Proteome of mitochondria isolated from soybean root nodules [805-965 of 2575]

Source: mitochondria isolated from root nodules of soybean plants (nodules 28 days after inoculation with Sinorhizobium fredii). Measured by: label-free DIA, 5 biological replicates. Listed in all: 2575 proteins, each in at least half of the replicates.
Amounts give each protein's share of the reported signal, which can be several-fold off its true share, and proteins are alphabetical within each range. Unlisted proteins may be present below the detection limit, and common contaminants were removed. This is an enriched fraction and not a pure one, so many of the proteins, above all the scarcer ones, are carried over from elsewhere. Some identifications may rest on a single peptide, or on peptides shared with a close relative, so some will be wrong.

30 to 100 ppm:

| gene | protein name | matched species | usual location |
| --- | --- | --- | --- |
| ABCC4 | ABC transporter C family member 4 | Arabidopsis thaliana | cell membrane and vacuole |
| ABCC8 | ABC transporter C family member 8 | Arabidopsis thaliana | membrane |
| ACA4 | Calcium-transporting ATPase 4, plasma membrane-type | Arabidopsis thaliana | vacuole |
| ACCT1 | Acetyl-CoA acetyltransferase 1 | Arabidopsis thaliana | cytoplasm and peroxisome |
| ADT1 | Arogenate dehydratase/prephenate dehydratase 1, chloroplastic | Arabidopsis thaliana | plastid and chloroplast |
| ADT6 | Arogenate dehydratase/prephenate dehydratase 6, chloroplastic | Arabidopsis thaliana | plastid and chloroplast |
| AHASS1 | Acetolactate synthase small subunit 1, chloroplastic | Arabidopsis thaliana | plastid and chloroplast |
| AIR12 | Auxin-induced in root cultures protein 12 | Arabidopsis thaliana | cell membrane |
| ALPHA-ADR | AP-2 complex subunit alpha-1 | Arabidopsis thaliana | membrane and coated pit |
| AMPD | AMP deaminase | Arabidopsis thaliana | membrane and microsome membrane |
| ANN5 | Annexin D5 | Arabidopsis thaliana |  |
| ANT | ADP,ATP carrier protein, mitochondrial | Solanum tuberosum | mitochondrion |
| APS1 | Acid phosphatase 1 | Solanum lycopersicum |  |
| ARGF | Ornithine carbamoyltransferase, chloroplastic | Pisum sativum | plastid and chloroplast |
| ARL8A | ADP-ribosylation factor-like protein 8a | Arabidopsis thaliana | late endosome membrane and lysosome |
| At1g16860 | Uncharacterized membrane protein At1g16860 | Arabidopsis thaliana | membrane |
| At1g20050 | Probable 3-beta-hydroxysteroid-Delta(8),Delta(7)-isomerase | Arabidopsis thaliana | endoplasmic reticulum |
| At1g52590 | DCC family protein At1g52590, chloroplastic | Arabidopsis thaliana | plastid and chloroplast |
| At2g19940 | Probable N-acetyl-gamma-glutamyl-phosphate reductase, chloroplastic | Arabidopsis thaliana | plastid and chloroplast |
| At2g23200 | Probable receptor-like protein kinase At2g23200 | Arabidopsis thaliana | membrane |
| At2g34460 | Uncharacterized protein At2g34460, chloroplastic | Arabidopsis thaliana | plastid and chloroplast |
| At3g07680 | Transmembrane emp24 domain-containing protein p24beta2 | Arabidopsis thaliana | Golgi |
| At3g09470 | UNC93-like protein 3 | Arabidopsis thaliana | membrane |
| At3g11710 | Lysine--tRNA ligase, cytoplasmic | Arabidopsis thaliana | cytoplasm and cytosol |
| At3g46100 | Histidine--tRNA ligase, chloroplastic/mitochondrial | Arabidopsis thaliana | plastid and chloroplast |
| At3g48250 | Pentatricopeptide repeat-containing protein At3g48250, chloroplastic | Arabidopsis thaliana | plastid and chloroplast |
| At3g49725 | GTP-binding protein At3g49725, chloroplastic | Arabidopsis thaliana | plastid and chloroplast |
| At4g12980 | Cytochrome b561 and DOMON domain-containing protein At4g12980 | Arabidopsis thaliana | membrane |
| At4g15970 | Uncharacterized protein At4g15970 | Arabidopsis thaliana |  |
| At5g19510 | Elongation factor 1-beta 2 | Arabidopsis thaliana |  |
| At5g39410 | Probable mitochondrial saccharopine dehydrogenase-like oxidoreductase At5g39410 | Arabidopsis thaliana | mitochondrion |
| ATS3B | Embryo-specific protein ATS3B | Arabidopsis thaliana | secreted |
| CAC3 | Acetyl-coenzyme A carboxylase carboxyl transferase subunit alpha, chloroplastic | Arabidopsis thaliana | plastid and chloroplast |
| CHY1 | 3-hydroxyisobutyryl-CoA hydrolase 1 | Arabidopsis thaliana | peroxisome |
| CKL3 | Casein kinase 1-like protein 3 | Arabidopsis thaliana | cytoplasm and nucleus |
| CLPB3 | Chaperone protein ClpB3, chloroplastic | Arabidopsis thaliana | plastid and chloroplast |
| CLPD | Chaperone protein ClpD, chloroplastic | Arabidopsis thaliana | plastid and chloroplast |
| COX1 | Cytochrome c oxidase subunit 1 | Glycine max | mitochondrion |
| COX11 | Cytochrome c oxidase assembly protein COX11, mitochondrial | Arabidopsis thaliana | mitochondrion |
| COX15 | Heme A synthase COX15 | Arabidopsis thaliana | mitochondrion |
| COX3 | Cytochrome c oxidase subunit 3 | Glycine max | mitochondrion |
| CSLE1 | Cellulose synthase-like protein E1 | Arabidopsis thaliana | Golgi |
| CSLG2 | Cellulose synthase-like protein G2 | Arabidopsis thaliana | Golgi |
| CYP86A1 | Cytochrome P450 86A1 | Arabidopsis thaliana | membrane |
| DAP | LL-diaminopimelate aminotransferase, chloroplastic | Arabidopsis thaliana | plastid and chloroplast |
| DAPB2 | 4-hydroxy-tetrahydrodipicolinate reductase 2, chloroplastic | Arabidopsis thaliana | plastid and chloroplast |
| DER2.2 | Derlin-2.2 | Arabidopsis thaliana | endoplasmic reticulum |
| DHNAT1 | 1,4-dihydroxy-2-naphthoyl-CoA thioesterase 1 | Arabidopsis thaliana | peroxisome |
| DRP1C | Phragmoplastin DRP1C | Arabidopsis thaliana | cytoplasm and cytoskeleton |
| DRP3A | Dynamin-related protein 3A | Arabidopsis thaliana | mitochondrion and peroxisome |
| EBP1 | ERBB-3 BINDING PROTEIN 1 | Solanum tuberosum | nucleus |
| ECI1 | Enoyl-CoA delta isomerase 1, peroxisomal | Arabidopsis thaliana | peroxisome |
| ECI2 | Enoyl-CoA delta isomerase 2, peroxisomal | Arabidopsis thaliana | peroxisome |
| EDR2 | Protein ENHANCED DISEASE RESISTANCE 2 | Arabidopsis thaliana | endoplasmic reticulum and cell membrane |
| ETFB | Electron transfer flavoprotein subunit beta, mitochondrial | Arabidopsis thaliana | mitochondrion |
| FAX3 | Protein FATTY ACID EXPORT 3, chloroplastic | Arabidopsis thaliana | plastid and chloroplast |
| FBA3 | Fructose-bisphosphate aldolase 3, chloroplastic | Arabidopsis thaliana | plastid and chloroplast |
| FH | Frataxin, mitochondrial | Arabidopsis thaliana | mitochondrion |
| GATB | Glutamyl-tRNA(Gln) amidotransferase subunit B, chloroplastic/mitochondrial | Ricinus communis | mitochondrion and plastid |
| GDPDL1 | Glycerophosphodiester phosphodiesterase GDPDL1 | Arabidopsis thaliana | cell membrane |
| GER1 | Rhicadhesin receptor | Pisum sativum | secreted and extracellular space |
| GFA2 | Chaperone protein dnaJ GFA2, mitochondrial | Arabidopsis thaliana | mitochondrion |
| GILP | GSH-induced LITAF domain protein | Arabidopsis thaliana | cell membrane |
| GLB1 | Nitrogen regulatory protein P-II homolog | Arabidopsis thaliana | plastid and chloroplast |
| GLX1 | Lactoylglutathione lyase GLX1 | Arabidopsis thaliana |  |
| GSVIVT00023967001 | Peroxidase 4 | Vitis vinifera | secreted |
| GTE1 | Transcription factor GTE1 | Arabidopsis thaliana | nucleus |
| GWD3 | Phosphoglucan, water dikinase, chloroplastic | Arabidopsis thaliana | plastid and chloroplast |
| HIPP26 | Heavy metal-associated isoprenylated plant protein 26 | Arabidopsis thaliana | nucleus and cell membrane |
| HIR4 | Hypersensitive-induced response protein 4 | Arabidopsis thaliana | cell membrane |
| HISN1B | ATP phosphoribosyltransferase 2, chloroplastic | Arabidopsis thaliana | plastid and chloroplast |
| HISN4 | Imidazole glycerol phosphate synthase hisHF, chloroplastic | Arabidopsis thaliana | plastid and chloroplast |
| HLP | Large ribosomal subunit protein uL14mz | Arabidopsis thaliana | mitochondrion |
| HSC80 | Heat shock cognate protein 80 | Solanum lycopersicum | cytoplasm |
| IDH1 | Isocitrate dehydrogenase [NADP] | Glycine max | cytoplasm |
| IGPS | Indole-3-glycerol phosphate synthase, chloroplastic | Arabidopsis thaliana | plastid and chloroplast |
| ILL4 | IAA-amino acid hydrolase ILR1-like 4 | Arabidopsis thaliana | endoplasmic reticulum |
| IQM3 | IQ domain-containing protein IQM3 | Arabidopsis thaliana | cytoplasm and nucleus |
| ISPF | 2-C-methyl-D-erythritol 2,4-cyclodiphosphate synthase, chloroplastic | Arabidopsis thaliana | plastid and chloroplast |
| ISPH | 4-hydroxy-3-methylbut-2-enyl diphosphate reductase, chloroplastic | Arabidopsis thaliana | plastid and chloroplast |
| KCR1 | Very-long-chain 3-oxoacyl-CoA reductase 1 | Arabidopsis thaliana | endoplasmic reticulum |
| KLCR1 | Protein KINESIN LIGHT CHAIN-RELATED 1 | Arabidopsis thaliana | cytoplasm and cytoskeleton |
| LACS9 | Long chain acyl-CoA synthetase 9, chloroplastic | Arabidopsis thaliana | plastid and chloroplast |
| LHT1 | Lysine histidine transporter 1 | Arabidopsis thaliana | cell membrane |
| LIP2 | Octanoyltransferase LIP2, mitochondrial | Arabidopsis thaliana | mitochondrion |
| MPA1 | Puromycin-sensitive aminopeptidase | Arabidopsis thaliana |  |
| NDPK2 | Nucleoside diphosphate kinase 2, chloroplastic | Pisum sativum | plastid and chloroplast |
| NGTPT | Triose phosphate/phosphate translocator, non-green plastid, chloroplastic | Brassica oleracea | plastid and chloroplast |
| NPF1.2 | Protein NRT1/ PTR FAMILY 1.2 | Arabidopsis thaliana | cell membrane |
| NTR2 | Thioredoxin reductase 2 | Arabidopsis thaliana | cytoplasm and mitochondrion |
| NUDT19 | Nudix hydrolase 19, chloroplastic | Arabidopsis thaliana | plastid and chloroplast |
| OMR1 | Threonine dehydratase biosynthetic, chloroplastic | Arabidopsis thaliana | plastid and chloroplast |
| Os10g0415600 | Acylamino-acid-releasing enzyme 1 | Oryza sativa | cytoplasm |
| OSCA1.2 | Hyperosmolality-gated Ca2+ permeable channel 1.2 | Arabidopsis thaliana | membrane |
| OsI_35105 | Pyruvate kinase 1, cytosolic | Oryza sativa | cytoplasm and cytosol |
| OST1A | Dolichyl-diphosphooligosaccharide--protein glycosyltransferase subunit 1A | Arabidopsis thaliana | endoplasmic reticulum |
| OVA6 | Proline--tRNA ligase, chloroplastic/mitochondrial | Arabidopsis thaliana | plastid and chloroplast |
| P04671 | Nodulin-C51 | Glycine max |  |
| P24099 | Glutamine synthetase cytosolic isozyme 1 | Glycine max | cytoplasm |
| P35135 | Ubiquitin-conjugating enzyme E2-17 kDa | Solanum lycopersicum |  |
| P37225 | NAD-dependent malic enzyme 59 kDa isoform, mitochondrial | Solanum tuberosum | mitochondrion |
| P49118 | Luminal-binding protein | Solanum lycopersicum | endoplasmic reticulum |
| P52581 | Isoflavone reductase homolog | Lupinus albus |  |
| P53800 | Squalene synthase | Nicotiana benthamiana | endoplasmic reticulum |
| PAT | Bifunctional aspartate aminotransferase and glutamate/aspartate-prephenate aminotransferase | Arabidopsis thaliana | plastid and chloroplast |
| PCO3 | Plant cysteine oxidase 3 | Arabidopsis thaliana | nucleus and cytoplasm |
| PDIL1-4 | Protein disulfide isomerase-like 1-4 | Arabidopsis thaliana | endoplasmic reticulum and Golgi |
| PER72 | Peroxidase 72 | Arabidopsis thaliana | secreted |
| PEX14 | Peroxisomal membrane protein PEX14 | Arabidopsis thaliana | peroxisome |
| PG1 | Plastoglobulin-1, chloroplastic | Pisum sativum | plastid and chloroplast |
| PIP2-2 | Aquaporin PIP2-2 | Arabidopsis thaliana | cell membrane |
| PLDDELTA | Phospholipase D delta | Arabidopsis thaliana | cell membrane |
| POPTR_0001s40980g | Probable bifunctional methylthioribulose-1-phosphate dehydratase/enolase-phosphatase E1 | Populus trichocarpa |  |
| PPA6 | Soluble inorganic pyrophosphatase 6, chloroplastic | Arabidopsis thaliana | plastid and chloroplast |
| PPD7 | PsbP domain-containing protein 7, chloroplastic | Arabidopsis thaliana | plastid and chloroplast |
| PRS5 | Ribose-phosphate pyrophosphokinase 5, chloroplastic | Arabidopsis thaliana | plastid and chloroplast |
| PRXC3 | Peroxidase C3 | Armoracia rusticana | secreted and vacuole |
| psbA | Photosystem II protein D1 | Glycine max | plastid and chloroplast |
| PUMP5 | Mitochondrial uncoupling protein 5 | Arabidopsis thaliana | mitochondrion |
| PURU1 | Formyltetrahydrofolate deformylase 1, mitochondrial | Arabidopsis thaliana | mitochondrion |
| PVA42 | Vesicle-associated protein 4-2 | Arabidopsis thaliana |  |
| PYL2 | Abscisic acid receptor PYL2 | Arabidopsis thaliana | cytoplasm and nucleus |
| Q04647 | Probable cytochrome c biosynthesis protein | Daucus carota | mitochondrion |
| Q43839 | Glucose-6-phosphate 1-dehydrogenase, chloroplastic | Solanum tuberosum | plastid and chloroplast |
| RAB11A | Ras-related protein Rab11A | Lotus japonicus | cell membrane |
| RAB11D | Ras-related protein Rab11D | Lotus japonicus | cell membrane |
| RABH1B | Ras-related protein RABH1b | Arabidopsis thaliana | Golgi and cytoplasm |
| RH3 | DEAD-box ATP-dependent RNA helicase 3, chloroplastic | Arabidopsis thaliana | plastid and chloroplast |
| RHO1 | Rac-like GTP-binding protein RHO1 | Beta vulgaris | cytoplasm and membrane |
| rpl13 | Large ribosomal subunit protein uL13c | Porphyra purpurea | plastid and chloroplast |
| RPL13B | Large ribosomal subunit protein eL13z | Arabidopsis thaliana | cytoplasm |
| RPL15 | Large ribosomal subunit protein uL15c | Pisum sativum | plastid and chloroplast |
| RPL19A | Large ribosomal subunit protein eL19x | Arabidopsis thaliana |  |
| RPL24 | Large ribosomal subunit protein eL24 | Cicer arietinum | cytoplasm |
| RPL37A | Large ribosomal subunit protein eL43 | Pseudotsuga menziesii |  |
| RPL38A | Large ribosomal subunit protein eL38z/eL38y | Arabidopsis thaliana |  |
| RPL7D | Large ribosomal subunit protein uL30w | Arabidopsis thaliana |  |
| RPS27B | Small ribosomal subunit protein eS27y | Arabidopsis thaliana |  |
| RPT2A | 26S proteasome regulatory subunit 4 homolog A | Arabidopsis thaliana | cytoplasm and p-body |
| RTNLB1 | Reticulon-like protein B1 | Arabidopsis thaliana | endoplasmic reticulum and cell membrane |
| SAC8 | Phosphoinositide phosphatase SAC8 | Arabidopsis thaliana | endoplasmic reticulum |
| SAMC2 | Probable S-adenosylmethionine carrier 2, chloroplastic | Arabidopsis thaliana | plastid and chloroplast |
| SAR1A | Small COPII coat GTPase SAR1A | Arabidopsis thaliana | endoplasmic reticulum and Golgi |
| SDR3c | Short-chain dehydrogenase reductase 3c | Arabidopsis thaliana |  |
| SK1 | Shikimate kinase 1, chloroplastic | Arabidopsis thaliana | plastid and chloroplast |
| SOX | Sulfite oxidase | Arabidopsis thaliana | peroxisome |
| SQD2 | Sulfoquinovosyl transferase SQD2 | Arabidopsis thaliana | plastid and chloroplast |
| SSU1 | 3-isopropylmalate dehydratase small subunit 1 | Arabidopsis thaliana | plastid and chloroplast |
| TIF3A1 | Eukaryotic translation initiation factor 3 subunit A | Nicotiana tabacum | cytoplasm |
| TIF3B1 | Eukaryotic translation initiation factor 3 subunit B | Nicotiana tabacum | cytoplasm |
| TIM23-1 | Mitochondrial import inner membrane translocase subunit TIM23-1 | Arabidopsis thaliana | mitochondrion |
| TMK1 | Receptor protein kinase TMK1 | Arabidopsis thaliana | cell membrane |
| TMN1 | Transmembrane 9 superfamily member 1 | Arabidopsis thaliana | endosome membrane and Golgi |
| TMN7 | Transmembrane 9 superfamily member 7 | Arabidopsis thaliana | endosome membrane and Golgi |
| U2AF35B | Splicing factor U2af small subunit B | Arabidopsis thaliana | nucleus |
| UGD1 | UDP-glucose 6-dehydrogenase 1 | Glycine max |  |
| UKL1 | Uridine/cytidine kinase UKL1, chloroplastic | Arabidopsis thaliana | plastid and chloroplast |
| UVR8 | Ultraviolet-B receptor UVR8 | Arabidopsis thaliana | nucleus and cytoplasm |
| VAR3 | Zinc finger protein VAR3, chloroplastic | Arabidopsis thaliana | plastid and chloroplast |
| VHA-C | V-type proton ATPase subunit C | Arabidopsis thaliana | vacuole |
| VHA-F | V-type proton ATPase subunit F | Arabidopsis thaliana | vacuole |